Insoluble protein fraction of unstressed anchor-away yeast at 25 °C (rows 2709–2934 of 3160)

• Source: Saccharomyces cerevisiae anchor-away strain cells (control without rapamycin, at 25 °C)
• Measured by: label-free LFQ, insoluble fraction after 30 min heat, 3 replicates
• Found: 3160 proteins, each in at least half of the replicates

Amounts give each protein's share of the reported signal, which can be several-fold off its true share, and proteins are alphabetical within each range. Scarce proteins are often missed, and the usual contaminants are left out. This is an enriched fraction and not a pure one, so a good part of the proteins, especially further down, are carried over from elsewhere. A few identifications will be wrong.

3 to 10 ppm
Proteasome assembly chaperone 2 (ADD66) [P36040]: usual location: cytoplasm; Mitochondrial aspartate-glutamate transporter AGC1 (AGC1) [Q12482]: usual location: mitochondrion; ADP-ribosylation factor GTPase-activating protein effector protein 2 (AGE2) [P40529]: usual location: cytoplasm and Golgi; Aldehyde dehydrogenase [NAD(P)+] 2 (ALD3) [P54114]: usual location: cytoplasm; Serine/threonine-protein kinase Haspin homolog ALK1 (ALK1) [P43633]; AP-2 complex subunit beta (APL1) [P27351]: usual location: cell membrane and membrane; AP-3 complex subunit sigma (APS3) [P47064]: usual location: Golgi and cytoplasmic vesicle membrane; Sterol O-acyltransferase 1 (ARE1) [P25628]: usual location: endoplasmic reticulum; Alcohol O-acetyltransferase 1 (ATF1) [P40353]: usual location: lipid droplet and endoplasmic reticulum; ATP synthase subunit K, mitochondrial (ATP19) [P81451]: usual location: mitochondrion; Mitochondrial inner membrane protease ATP23 (ATP23) [P53722]: usual location: mitochondrion; Transcription factor TFIIIB component B'' (BDP1) [P46678]: usual location: nucleus; GTPase-GDP dissociation stimulator BEM4 (BEM4) [P39011]: usual location: nucleus and cytoplasm; Geranylgeranyl transferase type-2 subunit alpha (BET4) [Q00618]; BEM1-interacting protein 1 (BOI1) [P38041]: usual location: bud and bud neck; Biotin--protein ligase (BPL1) [P48445]: usual location: cytoplasm; GPI inositol-deacylase (BST1) [P43571]: usual location: endoplasmic reticulum; Bud site selection protein 7 (BUD7) [Q08754]: usual location: Golgi; Binder of USO1 and GRH1 protein 1 (BUG1) [Q12191]: usual location: cytoplasm and Golgi; Phosphopantothenate--cysteine ligase CAB2 (CAB2) [P40506]: usual location: cytoplasm and nucleus; Protein CAF130 (CAF130) [P53280]: usual location: cytoplasm and nucleus; CCR4-associated factor 16 (CAF16) [P43569]: usual location: cytoplasm and nucleus; Arginase (CAR1) [P00812].
Cell division control protein 25 (CDC25) [P04821]: usual location: membrane; Ubiquitin-conjugating enzyme E2-34 kDa (CDC34) [P14682]: usual location: cytoplasm and nucleus; COX assembly mitochondrial protein 2 (CMC2) [Q3E7A4]: usual location: mitochondrion; Calcium/calmodulin-dependent protein kinase II (CMK2) [P22517]; DNA damage-binding protein CMR1 (CMR1) [Q12510]: usual location: cytoplasm and nucleus; Hsp70/Hsp90 co-chaperone CNS1 (CNS1) [P33313]: usual location: cytoplasm; 2-methoxy-6-polyprenyl-1,4-benzoquinol methylase, mitochondrial (COQ5) [P49017]: usual location: mitochondrion; Protein COS10 (COS10) [P52924]: usual location: membrane; Protoheme IX farnesyltransferase, mitochondrial (COX10) [P21592]: usual location: mitochondrion; Cytochrome c oxidase assembly protein COX11, mitochondrial (COX11) [P19516]: usual location: mitochondrion; Cop9 signalosome complex subunit 12 (CSN12) [P47130]: usual location: cytoplasm and nucleus; DNA polymerase alpha-binding protein (CTF4) [Q01454]: usual location: nucleus; Cold sensitive U2 snRNA suppressor 1 (CUS1) [Q02554]: usual location: nucleus; Cytokinesis protein 3 (CYK3) [Q07533]: usual location: cytoplasm and bud neck; Ureidoglycolate lyase (DAL3) [P32459]; DASH complex subunit DAM1 (DAM1) [P53267]: usual location: nucleus and cytoplasm; Inactive diphosphatase DCS2 (DCS2) [Q12123]: usual location: cytoplasm and perinuclear region; Protein DIA1 (DIA1) [P54005]: usual location: cytoplasm; Probable phospholipid-transporting ATPase DNF3 (DNF3) [Q12674]: usual location: Golgi and endosome membrane; 2-deoxyglucose-6-phosphate phosphatase 2 (DOG2/DOG1) [P38773]; Glucan endo-1,3-beta-D-glucosidase 1 (DSE4) [P53753]: usual location: secreted and cell wall; DUB-associated factor 1 (DUF1) [Q99247]: usual location: cytoplasm; DASH complex subunit DUO1 (DUO1) [P53168]: usual location: nucleus and cytoplasm.
Protein ECM21 (ECM21) [P38167]: usual location: cytoplasm; Protein-lysine N-methyltransferase EFM4 (EFM4) [P40516]: usual location: cytoplasm; Protein EGT2 (EGT2) [P42835]: usual location: secreted and cell wall; Small ribosomal subunit protein mS47 (EHD3) [P28817]: usual location: mitochondrion; N-glycosylation protein EOS1 (EOS1) [P53938]: usual location: endoplasmic reticulum; Protein ERP5 (ERP5) [P38819]: usual location: endoplasmic reticulum; Protein disulfide-isomerase EUG1 (EUG1) [P32474]: usual location: endoplasmic reticulum; Mitochondrial membrane protein FMP33 (FMP33) [P46998]: usual location: mitochondrion; DNA replication fork-blocking protein FOB1 (FOB1) [O13329]: usual location: nucleus and nucleolus; Peptidyl-prolyl cis-trans isomerase FPR2 (FPR2) [P32472]: usual location: endoplasmic reticulum; Glycerophosphocholine phosphodiesterase GDE1 (GDE1) [Q02979]: usual location: cytoplasm; Genetic interactor of prohibitin 7, mitochondrial (GEP7) [P53171]: usual location: mitochondrion; GID complex subunit 8 (GID8) [P40208]: usual location: nucleus and cytoplasm; Prefoldin subunit 4 (GIM3) [P53900]; 1,4-alpha-glucan-branching enzyme (GLC3) [P32775]: usual location: cytoplasm; 6-phosphogluconate dehydrogenase, decarboxylating 2 (GND2) [P53319]; Guanine nucleotide-binding protein subunit beta 2 (GPB2) [P39717]: usual location: cytoplasm and mitochondrion; Phosphatidylinositol N-acetylglucosaminyltransferase subunit GPI1 (GPI1) [P53306]: usual location: membrane; GTP-binding protein GTR2 (GTR2) [P53290]: usual location: vacuole; Probable GTPase-activating protein GYL1 (GYL1) [Q04322]: usual location: cytoplasm and bud; GTPase-activating protein GYP7 (GYP7) [P48365]: usual location: cytoplasm; HDA1 complex subunit 3 (HDA3) [Q06623]: usual location: nucleus; Oxygen-dependent coproporphyrinogen-III oxidase (HEM13) [P11353]: usual location: cytoplasm.
Mitochondrial glycine transporter (HEM25) [Q07534]: usual location: mitochondrion; Protein HIT1 (HIT1) [P46973]; Histone promoter control protein 2 (HPC2) [Q01448]: usual location: nucleus and chromosome; U2 snRNP component HSH155 (HSH155) [P49955]: usual location: nucleus; DNA mismatch repair protein HSM3 (HSM3) [P38348]: usual location: cytoplasm; SVP1-like protein 2 (HSV2) [P50079]: usual location: endosome membrane and prevacuolar compartment membrane; Protein HUA2 (HUA2) [Q12134]: usual location: cytoplasm; E3 ubiquitin-protein ligase HUL5 (HUL5) [P53119]: usual location: cytoplasm and cytosol; Ino eighty subunit 3 (IES3) [Q12345]: usual location: nucleus; mRNA stability protein IGO1 (IGO1) [P53897]; Protein ILM1 (ILM1) [P47155]: usual location: endoplasmic reticulum; ISWI one complex protein 4 (IOC4) [Q04213]: usual location: nucleus; Increased recombination centers protein 21 (IRC21) [Q04772]; Cohesin subunit SCC3 (IRR1) [P40541]: usual location: nucleus and chromosome; Inositol hexakisphosphate kinase 1 (KCS1) [Q12494]: usual location: cytoplasm; Serine/threonine-protein kinase KIN3 (KIN3) [P22209]; Protein Kish (KSH1) [Q8TGJ3]: usual location: endoplasmic reticulum and Golgi; AP-1 accessory protein LAA1 (LAA1) [P39526]: usual location: Golgi and cytoplasmic vesicle; Membrane-anchored lipid-binding protein LAM1 (LAM1) [P38851]: usual location: mitochondrion and endoplasmic reticulum; ELMO family protein LMO1 (LMO1) [Q07799]: usual location: cytoplasm and mitochondrion; Laminarase-resistance protein LRE1 (LRE1) [P25579]; Repressor of RNA polymerase III transcription MAF1 (MAF1) [P41910]: usual location: cytoplasm and nucleus; Transcription factor MBP1 (MBP1) [P39678]: usual location: nucleus.
Probable transporter MCH1 (MCH1) [Q07376]: usual location: vacuole; Methylthioribulose-1-phosphate dehydratase (MDE1) [P47095]: usual location: cytoplasm; Structural protein MDM1 (MDM1) [Q01846]: usual location: cytoplasm; Mitochondrial distribution and morphology protein 10 (MDM10) [P18409]: usual location: mitochondrion; Mitochondrial distribution and morphology protein 32 (MDM32) [Q12171]: usual location: mitochondrion; Mediator of RNA polymerase II transcription subunit 6 (MED6) [P38782]: usual location: nucleus; Methylenetetrahydrofolate reductase 1 (MET12) [P46151]; Transcriptional regulator MET31 (MET31) [Q03081]: usual location: cytoplasm and nucleus; Monoacylglycerol lipase (MGL2) [Q03649]; Mitochondrial import protein 2 (MIM2) [Q3E798]: usual location: mitochondrion; Negative regulator of RAS-cAMP pathway (MKS1) [P34072]: usual location: nucleus; DNA mismatch repair protein MLH1 (MLH1) [P38920]: usual location: nucleus; S-methylmethionine permease 1 (MMP1) [Q12372]: usual location: membrane and endoplasmic reticulum; rRNA methyltransferase 1, mitochondrial (MRM1) [P25270]: usual location: mitochondrion; Large ribosomal subunit protein mL61 (MRP49) [P32388]: usual location: mitochondrion; Large ribosomal subunit protein bL31m (MRPL36) [P36531]: usual location: mitochondrion; Morphogenesis-related protein MSB1 (MSB1) [P21339]; Histone-binding protein MSI1 (MSI1) [P13712]: usual location: cytoplasm and nucleus; Branchpoint-bridging protein (MSL5) [Q12186]: usual location: nucleus; Zinc finger protein MSN2 (MSN2) [P33748]: usual location: cytoplasm and nucleus; Leucine--tRNA ligase, mitochondrial (NAM2) [P11325]: usual location: mitochondrion; Cytosolic Fe-S cluster assembly factor NAR1 (NAR1) [P23503]: usual location: cytoplasm and nucleus; Probable 26S proteasome regulatory subunit p28 (NAS6) [P50086].
Non-histone protein 10 (NHP10) [Q03435]: usual location: nucleus; Endosomal/prevacuolar sodium/hydrogen exchanger (NHX1) [Q04121]: usual location: endosome membrane and prevacuolar compartment membrane; NAD-capped RNA hydrolase NPY1 (NPY1) [P53164]: usual location: peroxisome; RNA polymerase I termination factor (NSI1) [Q12457]: usual location: nucleus and nucleolus; Putative tyrosine-protein phosphatase OCA1 (OCA1) [P50946]: usual location: cytoplasm; Mitochondrial intermediate peptidase (OCT1) [P35999]: usual location: mitochondrion; Protein OPI10 (OPI10) [Q08202]: usual location: cytoplasm and nucleus; Pantoate--beta-alanine ligase (PAN6) [P40459]: usual location: cytoplasm and nucleus; Probable 2-methylcitrate dehydratase (PDH1) [Q12428]; ATP-dependent permease PDR15 (PDR15) [Q04182]: usual location: membrane; Protein PEA2 (PEA2) [P40091]; Peflin (PEF1) [P53238]: usual location: cytoplasm and nucleus; Putative mitochondrial translation system component PET127 (PET127) [P32606]: usual location: mitochondrion; Peroxisomal membrane protein PEX17 (PEX17) [P40155]: usual location: peroxisome; Peroxisome assembly protein 22 (PEX22) [P39718]: usual location: peroxisome; Cyclin-dependent protein kinase PHO85 (PHO85) [P17157]: usual location: cytoplasm and nucleus; Phosducin-like protein 1 (PLP1) [Q04004]: usual location: cytoplasm; Phosducin-like protein 2 (PLP2) [Q12017]: usual location: cytoplasm; Endopolyphosphatase (PPN1) [Q04119]: usual location: vacuole and cytoplasm; DNA primase large subunit (PRI2) [P20457]; Actin-regulating kinase PRK1 (PRK1) [P40494]: usual location: cytoplasm and cytoskeleton; Pre-mRNA-splicing factor ATP-dependent RNA helicase-like protein PRP2 (PRP2) [P20095]: usual location: nucleus; Pre-mRNA-splicing factor PRP46 (PRP46) [Q12417]: usual location: cytoplasm and nucleus.
Pre-mRNA-splicing factor PRP9 (PRP9) [P19736]: usual location: nucleus; Serine/threonine-protein kinase PSK2 (PSK2) [Q08217]: usual location: cytoplasm; 2-hydroxyacyl-CoA lyase (PXP1) [P39994]: usual location: cytoplasm and peroxisome; General transcription and DNA repair factor IIH helicase subunit XPD/RAD3 (RAD3) [P06839]: usual location: nucleus; DNA repair and recombination protein RAD52 (RAD52) [P06778]: usual location: nucleus; Bud site selection protein RAX2 (RAX2) [Q12465]: usual location: cell membrane and bud neck; RNA-binding suppressor of PAS kinase protein 1 (RBS1) [Q05672]: usual location: cytoplasm; Transcriptional regulatory protein RCO1 (RCO1) [Q04779]: usual location: nucleus; Thiosulfate sulfurtransferase RDL2, mitochondrial (RDL2) [Q08742]: usual location: mitochondrion; DNA-binding protein REB1 (REB1) [P21538]: usual location: nucleus; Respiratory growth induced protein 1 (RGI1) [P40043]: usual location: cell membrane; Telomere length regulator protein RIF1 (RIF1) [P29539]: usual location: nucleus and chromosome; E3 ubiquitin-protein ligase RMD5 (RMD5) [Q12508]: usual location: cytoplasm; Ribonuclease H2 subunit B (RNH202) [Q05635]: usual location: nucleus; Large ribosomal subunit protein eL36A (RPL36A) [P05745]: usual location: cytoplasm; Diphthine methyltransferase (RRT2) [P38332]: usual location: cytoplasm and endosome; Ribosome assembly 1 protein (RSA1) [Q08932]: usual location: nucleus; Restriction of telomere capping protein 3 (RTC3) [P38804]: usual location: cytoplasm and nucleus; Protein phosphatase type 2A regulatory subunit RTS3 (RTS3) [P53289]: usual location: cytoplasm and nucleus; COMPASS component SDC1 (SDC1) [Q03323]: usual location: nucleus; Exocyst complex component SEC6 (SEC6) [P32844]: usual location: cytoplasm; 26S proteasome complex subunit SEM1 (SEM1) [O94742]; SAGA complex subunit SGF29 (SGF29) [P25554]: usual location: nucleus.
Protein SGM1 (SGM1) [P47166]: usual location: Golgi; Sigma-like sequence protein 1, mitochondrial (SLS1) [P42900]: usual location: mitochondrion; Pre-mRNA-splicing factor SLU7 (SLU7) [Q02775]: usual location: nucleus; 56 kDa U1 small nuclear ribonucleoprotein component (SNU56) [Q03782]: usual location: nucleus; Protein SOK2 (SOK2) [P53438]: usual location: nucleus; DASH complex subunit SPC34 (SPC34) [P36131]: usual location: nucleus and cytoplasm; Protein SPT23 (SPT23) [P35210]; SAGA complex subunit SPT8 (SPT8) [P38915]: usual location: nucleus; Protein STE50 (STE50) [P25344]; Threonylcarbamoyl-AMP synthase (SUA5) [P32579]: usual location: cytoplasm and nucleus; Probable secreted beta-glucosidase SUN4 (SUN4) [P53616]: usual location: secreted and cell wall; Auxilin-like clathrin uncoating factor SWA2 (SWA2) [Q06677]: usual location: cytoplasm and endoplasmic reticulum; Transcription initiation factor TFIID subunit 3 (TAF3) [Q12297]: usual location: nucleus; Transcription initiation factor TFIID subunit 7 (TAF7) [Q05021]: usual location: nucleus; Phosphatidate cytidylyltransferase, mitochondrial (TAM41) [P53230]: usual location: mitochondrion; tRNA acetyltransferase TAN1 (TAN1) [P53072]: usual location: cytoplasm and nucleus; Tafazzin (TAZ1) [Q06510]: usual location: mitochondrion; Protein TEX1 (TEX1) [P53851]: usual location: nucleus; Transcription factor tau 55 kDa subunit (TFC7) [Q12415]: usual location: nucleus; THO complex subunit THP2 (THP2) [O13539]: usual location: nucleus; Type 2A phosphatase activator TIP41 (TIP41) [Q12199]: usual location: cytoplasm and nucleus; tRNA (guanine(10)-N(2))-methyltransferase (TRM11) [Q12463]: usual location: cytoplasm; tRNA wybutosine-synthesizing protein 2 (TRM12) [Q04235]: usual location: cytoplasm.
Trafficking protein particle complex subunit 20 (TRS20) [P38334]: usual location: Golgi and endoplasmic reticulum; Transposon Ty1-JR1 Gag-Pol polyprotein (TY1B-JR1) [P47098]: usual location: cytoplasm and nucleus; SUMO-conjugating enzyme UBC9 (UBC9) [P50623]: usual location: nucleus; Ubiquitin carboxyl-terminal hydrolase 8 (UBP8) [P50102]: usual location: nucleus; Ubiquitin fusion degradation protein 4 (UFD4) [P33202]; 4-aminobutyrate aminotransferase (UGA1) [P17649]: usual location: cytoplasm; Nonsense-mediated mRNA decay protein 3 (UPF3) [P48412]: usual location: nucleus; Uridine kinase (URK1) [P27515]: usual location: cytoplasm and nucleus; Enolase-phosphatase E1 (UTR4) [P32626]: usual location: cytoplasm and nucleus; Vacuolar morphogenesis protein 6 (VAM6) [Q07468]: usual location: vacuole; Vacuolar morphogenesis protein 7 (VAM7) [P32912]: usual location: vacuole; Vacuolar import and degradation protein 22 (VID22) [Q05934]: usual location: cell membrane and nucleus; Vacuolar protein sorting-associated protein 16 (VPS16) [Q03308]: usual location: cytoplasm and vacuole; Vacuolar protein sorting-associated protein 33 (VPS33) [P20795]: usual location: vacuole; Phosphatidylinositol 3-kinase VPS34 (VPS34) [P22543]: usual location: Golgi and endosome membrane; Vacuolar protein sorting-associated protein 52 (VPS52) [P39904]: usual location: Golgi and endosome membrane; Vacuolar protein sorting-associated protein 9 (VPS9) [P54787]: usual location: cytoplasm; RNA-binding protein RMD9-like, mitochondrial (YBR238C) [P38330]: usual location: mitochondrion; Probable metabolite transport protein YBR241C (YBR241C) [P38142]: usual location: vacuole; Uncharacterized membrane protein YCR061W (YCR061W) [P25639]: usual location: membrane; Uncharacterized ABC transporter ATP-binding protein YDR061W (YDR061W) [Q12298]: usual location: mitochondrion; Probable gluconokinase (YDR248C) [Q03786]: usual location: cytoplasm; Uncharacterized protein YDR514C (YDR514C) [Q04408]: usual location: nucleus and mitochondrion.
Uncharacterized mitochondrial carrier YFR045W (YFR045W) [P43617]: usual location: mitochondrion; 5'-deoxynucleotidase YGK1 (YGK1) [P53144]; Putative uncharacterized protein YLR173W (YLR173W) [Q06247]: usual location: membrane; Uncharacterized protein YLR283W, mitochondrial (YLR283W) [Q05867]: usual location: mitochondrion; Uncharacterized protein YLR361C-A (YLR361C-A) [Q3E795]; Uncharacterized protein YML119W (YML119W) [Q03208]; Uncharacterized protein YNL108C (YNL108C) [P53929]; Uncharacterized hydrolase YOR131C (YOR131C) [Q12486]: usual location: cytoplasm and nucleus; Uncharacterized protein YOR385W (YOR385W) [Q08909]: usual location: cytoplasm; Serine/threonine-protein kinase YPK2/YKR2 (YPK2) [P18961]: usual location: cytoplasm; Putative serine/threonine-protein kinase YPL150W (YPL150W) [Q12152]; Putative sulfate transporter YPR003C (YPR003C) [P53394]: usual location: endoplasmic reticulum; Dilute domain-containing protein YPR089W (YPR089W) [O13585]: usual location: Golgi; Uncharacterized protein YPR153W (YPR153W) [Q06537]: usual location: membrane; Pyridoxamine 5'-phosphate oxidase homolog (YPR172W) [Q06608]: usual location: cytoplasm and nucleus; Aspartic proteinase yapsin-7 (YPS7) [Q06325]: usual location: cytoplasm and endoplasmic reticulum; Ran-specific GTPase-activating protein 30 (YRB30) [P53107]: usual location: cytoplasm and nucleus; Probable 26S proteasome subunit YTA6 (YTA6) [P40328]; Zinc-regulated transporter 2 (ZRT2) [Q12436]: usual location: membrane.